== Clostridioides difficile guaB, Inositol-5'-monophosphate dehydrogenase (IMP dehydrogenase) (IMPDH) (IMPD) [Q185K9] ==

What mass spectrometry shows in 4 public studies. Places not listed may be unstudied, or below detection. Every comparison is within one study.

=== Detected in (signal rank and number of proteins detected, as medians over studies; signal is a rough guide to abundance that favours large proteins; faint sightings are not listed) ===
- cultured cells (Clostridioides difficile with Agathobacter rectalis); rank 140 of 1700 (1 study)
- cultured cells; rank 160 of 1600 (3 studies, 120 to 290)
- spores; rank 340 of 1100 (1 study)

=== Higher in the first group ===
- Clostridioides difficile 630 grown anaerobically in mGAM medium; co-culture with Agathobacter rectalis vs mono-culture: 2.5-fold (n=4)